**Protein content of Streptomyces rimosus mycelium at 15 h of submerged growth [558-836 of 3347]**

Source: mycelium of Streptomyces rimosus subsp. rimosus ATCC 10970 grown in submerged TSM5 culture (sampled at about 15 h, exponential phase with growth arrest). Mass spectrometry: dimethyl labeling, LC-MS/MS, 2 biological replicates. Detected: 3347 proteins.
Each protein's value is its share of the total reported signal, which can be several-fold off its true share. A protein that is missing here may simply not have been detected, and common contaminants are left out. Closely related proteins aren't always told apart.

glutathione-dependent formaldehyde dehydrogenase (CP048261.1_prot_QST84264.1_6415): 260 ppm; uracil-DNA glycosylase (CP048261.1_prot_QST79609.1_995): 260 ppm; HAD family hydrolase (CP048261.1_prot_QST80264.1_1756): 260 ppm; glutamate synthase subunit beta (CP048261.1_prot_QST80474.1_1999): 260 ppm; ABC transporter substrate-binding protein (CP048261.1_prot_QST84811.1_7054): 260 ppm; oxidoreductase (CP048261.1_prot_QST83057.1_5004): 260 ppm; ABC transporter ATP-binding protein (CP048261.1_prot_QST82109.1_3912): 260 ppm; 23S rRNA (guanosine(2251)-2-O)-methyltransferase RlmB (rlmB): 250 ppm; MoaD/ThiS family protein (CP048261.1_prot_QST81328.1_3010): 250 ppm; TrkA family potassium uptake protein (CP048261.1_prot_QST83989.1_6080): 250 ppm; cold-shock protein (CP048261.1_prot_QST85350.1_7746): 250 ppm; methylmalonyl-CoA mutase family protein (CP048261.1_prot_QST83559.1_5590): 250 ppm; MaoC family dehydratase (CP048261.1_prot_QST81927.1_3696): 250 ppm; acyl-CoA carboxylase subunit beta (CP048261.1_prot_QST83165.1_5131): 250 ppm; M67 family metallopeptidase (CP048261.1_prot_QST81331.1_3015): 250 ppm; peptide chain release factor 1 (prfA): 250 ppm; UDP-N-acetylmuramoyl-tripeptide--D-alanyl-D-alanine ligase (CP048261.1_prot_QST80537.1_2070): 250 ppm; acyl--CoA ligase (CP048261.1_prot_QST82604.1_4487): 250 ppm; SDR family oxidoreductase (CP048261.1_prot_QST83661.1_5705): 250 ppm; SDR family oxidoreductase (CP048261.1_prot_QST79257.1_579): 250 ppm; hypothetical protein (CP048261.1_prot_QST83853.1_5922): 250 ppm; phospholipase C, phosphocholine-specific (CP048261.1_prot_QST83673.1_5720): 250 ppm; obgE: 250 ppm; ATP-binding cassette domain-containing protein (CP048261.1_prot_QST83540.1_5568): 240 ppm; roadblock/LC7 domain-containing protein (CP048261.1_prot_QST81178.1_2833): 240 ppm; NADPH-dependent F420 reductase (npdG): 240 ppm; SDR family oxidoreductase (CP048261.1_prot_QST79612.1_998): 240 ppm; VOC family protein (CP048261.1_prot_QST85666.1_960): 240 ppm; phosphate ABC transporter permease PstA (pstA): 240 ppm; 6-phosphofructokinase (CP048261.1_prot_QST79320.1_648): 240 ppm.
dihydroxy-acid dehydratase (ilvD): 240 ppm; TerD family protein (CP048261.1_prot_QST83928.1_6009): 240 ppm; urocanate hydratase (CP048261.1_prot_QST81480.1_3184): 230 ppm; ABC transporter substrate-binding protein (CP048261.1_prot_QST84038.1_6146): 230 ppm; low specificity L-threonine aldolase (CP048261.1_prot_QST79843.1_1268): 230 ppm; ABC transporter ATP-binding protein (CP048261.1_prot_QST84658.1_6878): 230 ppm; glycerol kinase GlpK (glpK): 230 ppm; adenosyl-hopene transferase HpnH (hpnH): 230 ppm; 1-deoxy-D-xylulose-5-phosphate reductoisomerase (CP048261.1_prot_QST83829.1_5897): 230 ppm; putative cobaltochelatase (CP048261.1_prot_QST80330.1_1828): 230 ppm; rod shape-determining protein (CP048261.1_prot_QST85890.1_2742): 230 ppm; deferrochelatase/peroxidase EfeB (efeB): 230 ppm; MarR family transcriptional regulator (CP048261.1_prot_QST83549.1_5580): 230 ppm; ABC transporter ATP-binding protein (CP048261.1_prot_QST84187.1_6321): 230 ppm; FKBP-type peptidyl-prolyl cis-trans isomerase (CP048261.1_prot_QST80061.1_1513): 230 ppm; (d)CMP kinase (CP048261.1_prot_QST80233.1_1719): 230 ppm; TerD family protein (CP048261.1_prot_QST85775.1_1859): 230 ppm; S9 family peptidase (CP048261.1_prot_QST83294.1_5282): 230 ppm; malonic semialdehyde reductase (CP048261.1_prot_QST83250.1_5234): 230 ppm; SDR family oxidoreductase (CP048261.1_prot_QST84386.1_6554): 230 ppm; ABC transporter substrate-binding protein (CP048261.1_prot_QST80075.1_1528): 220 ppm; response regulator transcription factor (CP048261.1_prot_QST81419.1_3114): 220 ppm; hypothetical protein (CP048261.1_prot_QST83415.1_5420): 220 ppm; zinc-dependent metalloprotease (CP048261.1_prot_QST82714.1_4611): 220 ppm; AAA domain-containing protein (CP048261.1_prot_QST86273.1_6086): 220 ppm; SDR family oxidoreductase (CP048261.1_prot_QST82019.1_3805): 220 ppm; mycothiol synthase (mshD): 220 ppm; acetolactate synthase large subunit (CP048261.1_prot_QST83681.1_5730): 220 ppm; phenylacetic acid degradation protein PaaN (paaN): 220 ppm; enoyl-CoA hydratase (CP048261.1_prot_QST83168.1_5134): 220 ppm.
NUDIX hydrolase (CP048261.1_prot_QST80244.1_1733): 220 ppm; nitrite/sulfite reductase (CP048261.1_prot_QST84237.1_6383): 220 ppm; GTP cyclohydrolase I FolE (folE): 220 ppm; hypothetical protein (CP048261.1_prot_QST85351.1_7747): 220 ppm; NADP-specific glutamate dehydrogenase (gdhA): 220 ppm; DNA helicase RecQ (recQ): 220 ppm; rRNA pseudouridine synthase (CP048261.1_prot_QST80239.1_1726): 210 ppm; TerD family protein (CP048261.1_prot_QST80420.1_1933): 210 ppm; demethylmenaquinone methyltransferase (CP048261.1_prot_QST81979.1_3755): 210 ppm; Asp23/Gls24 family envelope stress response protein (CP048261.1_prot_QST80316.1_1813): 210 ppm; ATP-dependent Clp protease ATP-binding subunit ClpX (clpX): 210 ppm; STAS domain-containing protein (CP048261.1_prot_QST79077.1_363): 210 ppm; succinyl-diaminopimelate desuccinylase (CP048261.1_prot_QST83308.1_5299): 210 ppm; diaminopimelate decarboxylase (lysA): 210 ppm; formyltetrahydrofolate deformylase (purU): 210 ppm; serine/threonine protein kinase (CP048261.1_prot_QST81390.1_3081): 210 ppm; methylcrotonoyl-CoA carboxylase (CP048261.1_prot_QST81236.1_2902): 210 ppm; allantoinase AllB (allB): 210 ppm, found in 1 of 2; hypothetical protein (CP048261.1_prot_QST81421.1_3116): 210 ppm; DNA primase (CP048261.1_prot_QST80973.1_2586): 210 ppm, found in 1 of 2; precorrin-2 C(20)-methyltransferase (CP048261.1_prot_QST82206.1_4027): 210 ppm; diaminobutyrate acetyltransferase (ectA): 210 ppm; histidine ammonia-lyase (hutH): 200 ppm; response regulator transcription factor (CP048261.1_prot_QST81467.1_3168): 200 ppm; ABC-F family ATP-binding cassette domain-containing protein (CP048261.1_prot_QST80320.1_1817): 200 ppm; class II fumarate hydratase (CP048261.1_prot_QST83246.1_5228): 200 ppm; HAD family hydrolase (CP048261.1_prot_QST81287.1_2962): 200 ppm; 4-hydroxyphenylpyruvate dioxygenase (hppD): 200 ppm; undecaprenyldiphospho-muramoylpentapeptide beta-N-acetylglucosaminyltransferase (murG): 200 ppm; metal-dependent transcriptional regulator (CP048261.1_prot_QST82974.1_4908): 200 ppm.
phosphatase PAP2 family protein (CP048261.1_prot_QST84463.1_6639): 200 ppm; response regulator transcription factor (CP048261.1_prot_QST86141.1_4947): 200 ppm; alcohol dehydrogenase catalytic domain-containing protein (CP048261.1_prot_QST84136.1_6258): 200 ppm; Glu/Leu/Phe/Val dehydrogenase (CP048261.1_prot_QST82099.1_3901): 200 ppm; aldehyde dehydrogenase family protein (CP048261.1_prot_QST83141.1_5105): 200 ppm; menaquinone biosynthesis protein (CP048261.1_prot_QST81984.1_3761): 200 ppm; FKBP-type peptidyl-prolyl cis-trans isomerase (CP048261.1_prot_QST80060.1_1512): 200 ppm; PadR family transcriptional regulator (CP048261.1_prot_QST83237.1_5218): 200 ppm; cysteine--tRNA ligase (CP048261.1_prot_QST82880.1_4800): 200 ppm; NAD(P)/FAD-dependent oxidoreductase (CP048261.1_prot_QST84775.1_7017): 200 ppm; nicotinate phosphoribosyltransferase (CP048261.1_prot_QST81334.1_3019): 190 ppm; developmental transcriptional regulator BldC (bldC): 190 ppm; 30S ribosomal protein S12 methylthiotransferase RimO (rimO): 190 ppm; carbohydrate-binding protein (CP048261.1_prot_QST82898.1_4820): 190 ppm, found in 1 of 2; HAMP domain-containing protein (CP048261.1_prot_QST83706.1_5758): 190 ppm; glutamine amidotransferase (CP048261.1_prot_QST79319.1_647): 190 ppm; ribosome maturation factor RimP (rimP): 190 ppm; Cys-Gln thioester bond-forming surface protein (CP048261.1_prot_QST81173.1_2824): 190 ppm; MinD/ParA family protein (CP048261.1_prot_QST83845.1_5914): 190 ppm; FBP domain-containing protein (CP048261.1_prot_QST83090.1_5044): 190 ppm; CoA-acylating methylmalonate-semialdehyde dehydrogenase (CP048261.1_prot_QST81195.1_2854): 190 ppm; 2-phospho-L-lactate transferase (CP048261.1_prot_QST81441.1_3139): 190 ppm; indole-3-glycerol phosphate synthase (CP048261.1_prot_6320): 190 ppm; DUF3558 domain-containing protein (CP048261.1_prot_QST82023.1_3810): 190 ppm; thiol reductant ABC exporter subunit CydD (cydD): 190 ppm; DUF2795 domain-containing protein (CP048261.1_prot_QST79524.1_888): 190 ppm; helix-turn-helix domain-containing protein (CP048261.1_prot_QST80555.1_2090): 190 ppm; aldo/keto reductase (CP048261.1_prot_QST81018.1_2641): 190 ppm; CCA tRNA nucleotidyltransferase (CP048261.1_prot_QST82340.1_4177): 190 ppm; isopentenyl-diphosphate Delta-isomerase (idi): 190 ppm.
flavohemoprotein (CP048261.1_prot_QST82588.1_4467): 190 ppm; SRPBCC family protein (CP048261.1_prot_QST80580.1_2117): 190 ppm; aldehyde dehydrogenase family protein (CP048261.1_prot_QST82695.1_4591): 180 ppm; YggS family pyridoxal phosphate-dependent enzyme (CP048261.1_prot_QST80531.1_2062): 180 ppm; DUF262 domain-containing protein (CP048261.1_prot_QST83500.1_5525): 180 ppm; ATP-binding cassette domain-containing protein (CP048261.1_prot_QST79969.1_1409): 180 ppm; response regulator transcription factor (CP048261.1_prot_QST82267.1_4095): 180 ppm; nicotinate-nucleotide--dimethylbenzimidazole phosphoribosyltransferase (cobT): 180 ppm; hypothetical protein (CP048261.1_prot_1081): 180 ppm; cytochrome c oxidase subunit I (ctaD): 180 ppm; fumarylacetoacetase (fahA): 180 ppm; prephenate dehydratase (pheA): 180 ppm; TIGR03960 family B12-binding radical SAM protein (CP048261.1_prot_QST81095.1_2733): 180 ppm; dipeptidase (CP048261.1_prot_QST83348.1_5346): 180 ppm; copper chaperone PCu(A)C (CP048261.1_prot_QST82876.1_4794): 180 ppm; SDR family oxidoreductase (CP048261.1_prot_QST79522.1_886): 180 ppm; SRPBCC family protein (CP048261.1_prot_QST84434.1_6606): 180 ppm; aspartate aminotransferase family protein (CP048261.1_prot_QST82118.1_3925): 180 ppm; acyl-CoA dehydrogenase (CP048261.1_prot_QST84423.1_6594): 180 ppm; geranylgeranyl reductase family protein (CP048261.1_prot_QST79816.1_1237): 180 ppm; anti-sigma regulatory factor (CP048261.1_prot_QST83409.1_5414): 180 ppm; alpha/beta hydrolase (CP048261.1_prot_QST83653.1_5695): 180 ppm; phosphoesterase (CP048261.1_prot_QST83691.1_5740): 180 ppm; 30S ribosome-binding factor RbfA (rbfA): 180 ppm; glutamate ABC transporter substrate-binding protein (CP048261.1_prot_QST83905.1_5983): 180 ppm; membrane protein insertase YidC (yidC): 180 ppm; phosphatidylserine decarboxylase (CP048261.1_prot_QST84422.1_6593): 180 ppm; PhoH family protein (CP048261.1_prot_QST83226.1_5207): 170 ppm; protein translocase subunit SecF (secF): 170 ppm; transcription antitermination factor NusB (nusB): 170 ppm.
aspartate carbamoyltransferase catalytic subunit (CP048261.1_prot_QST79903.1_1335): 170 ppm; hypothetical protein (CP048261.1_prot_QST86000.1_3688): 170 ppm; hypothetical protein (CP048261.1_prot_QST84610.1_6824): 170 ppm; glutamyl-tRNA reductase (CP048261.1_prot_QST82046.1_3837): 170 ppm; carboxylating nicotinate-nucleotide diphosphorylase (CP048261.1_prot_QST82743.1_4645): 170 ppm; ABC transporter ATP-binding protein (CP048261.1_prot_QST86156.1_5082): 170 ppm; pantoate--beta-alanine ligase (CP048261.1_prot_QST82742.1_4643): 170 ppm; hypothetical protein (CP048261.1_prot_QST79503.1_865): 170 ppm; UDP-N-acetylglucosamine 1-carboxyvinyltransferase (CP048261.1_prot_QST84142.1_6267): 170 ppm; SDR family oxidoreductase (CP048261.1_prot_QST80311.1_1808): 170 ppm; PTS transporter subunit EIIC (CP048261.1_prot_QST81325.1_3007): 170 ppm; DUF3039 domain-containing protein (CP048261.1_prot_QST81363.1_3051): 170 ppm; chromosomal replication initiator protein DnaA (dnaA): 170 ppm; sugar porter family MFS transporter (CP048261.1_prot_QST83754.1_5808): 170 ppm; Mrp/NBP35 family ATP-binding protein (CP048261.1_prot_QST83318.1_5312): 170 ppm; DUF3662 domain-containing protein (CP048261.1_prot_QST82298.1_4133): 160 ppm; phosphoribosyltransferase (CP048261.1_prot_QST82158.1_3975): 160 ppm; HAD family hydrolase (CP048261.1_prot_QST79970.1_1410): 160 ppm; dCTP deaminase (CP048261.1_prot_QST82159.1_3976): 160 ppm; hydroxymethylglutaryl-CoA lyase (CP048261.1_prot_QST81237.1_2904): 160 ppm; bifunctional riboflavin kinase/FAD synthetase (CP048261.1_prot_QST83844.1_5913): 160 ppm; histidinol-phosphate transaminase (CP048261.1_prot_QST80506.1_2036): 160 ppm; LLM class flavin-dependent oxidoreductase (CP048262.1_prot_QST86556.1_32): 160 ppm; PRC and DUF2382 domain-containing protein (CP048261.1_prot_QST83685.1_5734): 160 ppm; SDR family oxidoreductase (CP048261.1_prot_QST81847.1_3607): 160 ppm; transcription-repair coupling factor (mfd): 160 ppm; CBS domain-containing protein (CP048261.1_prot_QST84954.1_7237): 160 ppm; hypothetical protein (CP048261.1_prot_QST84909.1_7182): 160 ppm; hypothetical protein (CP048261.1_prot_QST84642.1_6859): 160 ppm; RNA degradosome polyphosphate kinase (CP048261.1_prot_QST82863.1_4778): 160 ppm.
glucosamine-6-phosphate deaminase (nagB): 160 ppm; polyprenyl synthetase family protein (CP048261.1_prot_QST84661.1_6882): 160 ppm; RdgB/HAM1 family non-canonical purine NTP pyrophosphatase (rdgB): 160 ppm; dUTP diphosphatase (dut): 160 ppm; mannose-6-phosphate isomerase, class I (manA): 160 ppm; dTMP kinase (CP048261.1_prot_QST82659.1_4548): 160 ppm; pyruvate dehydrogenase (CP048261.1_prot_QST84278.1_6433): 160 ppm; TerD family protein (CP048261.1_prot_QST82199.1_4019): 160 ppm; hypothetical protein (CP048261.1_prot_QST80319.1_1816): 160 ppm; cold-shock protein (CP048261.1_prot_QST82932.1_4858): 150 ppm; NAD(P)H:quinone oxidoreductase (wrbA): 150 ppm; Lsr2 family protein (CP048261.1_prot_QST82108.1_3911): 150 ppm; succinate dehydrogenase hydrophobic membrane anchor subunit (CP048261.1_prot_QST83095.1_5051): 150 ppm; DNA polymerase III subunit gamma and tau (CP048261.1_prot_QST82573.1_4450): 150 ppm; VOC family protein (CP048261.1_prot_QST82817.1_4728): 150 ppm; NAD(+) diphosphatase (nudC): 150 ppm; isoprenyl transferase (CP048261.1_prot_QST81027.1_2652): 150 ppm; TerD family protein (CP048261.1_prot_QST84395.1_6564): 150 ppm; methionine synthase (metH): 150 ppm; murein biosynthesis integral membrane protein MurJ (murJ): 150 ppm; oxidoreductase (CP048261.1_prot_QST80556.1_2091): 150 ppm; bifunctional pyr operon transcriptional regulator/uracil phosphoribosyltransferase PyrR (pyrR): 150 ppm; cellulose-binding protein (CP048261.1_prot_3240): 150 ppm; DUF2252 domain-containing protein (CP048261.1_prot_QST80515.1_2046): 150 ppm; CP048261.1_prot_QST81035.1_2660: 150 ppm; beta-lactamase family protein (CP048261.1_prot_QST80933.1_2534): 150 ppm; citrate synthase 2 (CP048261.1_prot_QST82971.1_4904): 150 ppm; uroporphyrinogen-III C-methyltransferase (cobA): 150 ppm; maleylpyruvate isomerase family mycothiol-dependent enzyme (CP048261.1_prot_QST85845.1_2426): 150 ppm; class I SAM-dependent methyltransferase (CP048261.1_prot_QST82653.1_4542): 150 ppm.
NAD(P)-binding protein (CP048262.1_prot_QST86577.1_59): 150 ppm; serine/threonine-protein phosphatase (CP048261.1_prot_QST82300.1_4135): 150 ppm; pyridoxamine 5-phosphate oxidase family protein (CP048261.1_prot_QST82268.1_4096): 140 ppm; glycine cleavage system protein GcvH (gcvH): 140 ppm; lipase (CP048261.1_prot_QST79060.1_342): 140 ppm; glycosyltransferase family 4 protein (CP048261.1_prot_QST81400.1_3091): 140 ppm; hypothetical protein (CP048261.1_prot_QST84196.1_6333): 140 ppm; co-chaperone GroES (CP048261.1_prot_QST81311.1_2993): 140 ppm; flavin reductase family protein (CP048261.1_prot_QST79570.1_942): 140 ppm; tRNA pseudouridine(55) synthase TruB (truB): 140 ppm; TetR family transcriptional regulator (CP048262.1_prot_QST86573.1_55): 140 ppm; NADH-quinone oxidoreductase subunit G (CP048261.1_prot_QST81968.1_3742): 140 ppm; RidA family protein (CP048261.1_prot_QST83202.1_5175): 140 ppm; sulfurtransferase (CP048261.1_prot_QST83967.1_6054): 140 ppm; phosphoribosylglycinamide formyltransferase (CP048261.1_prot_QST83037.1_4982): 140 ppm; phosphatase (CP048261.1_prot_QST81232.1_2898): 140 ppm; hypothetical protein (CP048261.1_prot_QST86108.1_4647): 140 ppm; cob(I)yrinic acid a,c-diamide adenosyltransferase (cobO): 140 ppm; hypothetical protein (CP048261.1_prot_QST83100.1_5056): 140 ppm; hypothetical protein (CP048261.1_prot_QST82008.1_3792): 140 ppm; GAF domain-containing sensor histidine kinase (CP048261.1_prot_QST85648.1_818): 140 ppm; DUF47 domain-containing protein (CP048261.1_prot_QST82800.1_4710): 140 ppm; pyridoxal phosphate-dependent aminotransferase (CP048261.1_prot_QST83198.1_5169): 140 ppm; Lrp/AsnC family transcriptional regulator (CP048261.1_prot_QST80588.1_2128): 140 ppm; rRNA cytosine-C5-methyltransferase (CP048261.1_prot_QST79886.1_1316): 140 ppm; DUF177 domain-containing protein (CP048261.1_prot_QST83743.1_5797): 140 ppm; ATP-dependent RNA helicase HrpA (hrpA): 140 ppm; acyl-CoA synthetase (CP048261.1_prot_QST85672.1_1020): 140 ppm; hypothetical protein (CP048261.1_prot_QST85734.1_1563): 130 ppm; ribosome small subunit-dependent GTPase A (rsgA): 130 ppm.
glutaredoxin family protein (CP048261.1_prot_QST82048.1_3839): 130 ppm; MarR family transcriptional regulator (CP048261.1_prot_QST83183.1_5152): 130 ppm; GNAT family N-acetyltransferase (CP048261.1_prot_QST85257.1_7629): 130 ppm; RDD family protein (CP048261.1_prot_QST83040.1_4985): 130 ppm; 6,7-dimethyl-8-ribityllumazine synthase (CP048261.1_prot_QST79863.1_1289): 130 ppm; AMP-binding protein (CP048261.1_prot_QST84941.1_7219): 130 ppm; PAS domain-containing protein (CP048261.1_prot_QST82480.1_4340): 130 ppm; RluA family pseudouridine synthase (CP048261.1_prot_QST80524.1_2055): 130 ppm; long-chain fatty acid--CoA ligase (CP048261.1_prot_QST80581.1_2119): 130 ppm; cyclic nucleotide-binding domain-containing protein (CP048261.1_prot_QST86425.1_7221): 130 ppm; DUF3516 domain-containing protein (CP048261.1_prot_QST84865.1_7124): 130 ppm; catalase (CP048261.1_prot_QST83374.1_5373): 130 ppm; TlpA family protein disulfide reductase (CP048261.1_prot_QST82007.1_3791): 130 ppm; iron-containing alcohol dehydrogenase family protein (CP048261.1_prot_QST84654.1_6874): 130 ppm; hypothetical protein (CP048261.1_prot_QST85552.1_7995): 130 ppm; L-histidine N(alpha)-methyltransferase (egtD): 130 ppm; Ppx/GppA family phosphatase (CP048261.1_prot_QST81514.1_3222): 130 ppm; endonuclease/exonuclease/phosphatase (CP048261.1_prot_QST85779.1_1870): 130 ppm; dihydroxyacetone kinase subunit DhaK (dhaK): 130 ppm; precorrin-8X methylmutase (CP048261.1_prot_QST82205.1_4026): 130 ppm; sensor histidine kinase (CP048261.1_prot_2834): 130 ppm; alkaline phosphatase (CP048261.1_prot_QST79429.1_776): 130 ppm; aldehyde dehydrogenase family protein (CP048261.1_prot_QST83140.1_5104): 130 ppm; homogentisate 1,2-dioxygenase (CP048261.1_prot_QST80166.1_1636): 130 ppm; NADH-quinone oxidoreductase subunit D (CP048261.1_prot_QST81971.1_3745): 130 ppm; ferrochelatase (CP048261.1_prot_QST83972.1_6059): 130 ppm; MFS transporter (CP048261.1_prot_QST81468.1_3169): 130 ppm; ABC transporter substrate-binding protein (CP048261.1_prot_QST80262.1_1754): 120 ppm; Tellurium resistance (CP048261.1_prot_QST79797.1_1212): 120 ppm; methionyl-tRNA formyltransferase (CP048261.1_prot_QST79887.1_1317): 120 ppm.
TetR/AcrR family transcriptional regulator (CP048261.1_prot_QST82167.1_3986): 120 ppm; hypothetical protein (CP048261.1_prot_QST83771.1_5828): 120 ppm; Nif3-like dinuclear metal center hexameric protein (CP048261.1_prot_QST80821.1_2401): 120 ppm; threonine synthase (CP048261.1_prot_QST82906.1_4829): 120 ppm; quinolinate synthase NadA (nadA): 120 ppm; histidinol-phosphatase (hisN): 120 ppm; serine/threonine protein phosphatase (CP048261.1_prot_QST82385.1_4230): 120 ppm; non-ribosomal peptide synthetase (CP048261.1_prot_QST79377.1_719): 120 ppm; dodecin family protein (CP048261.1_prot_QST84754.1_6996): 120 ppm.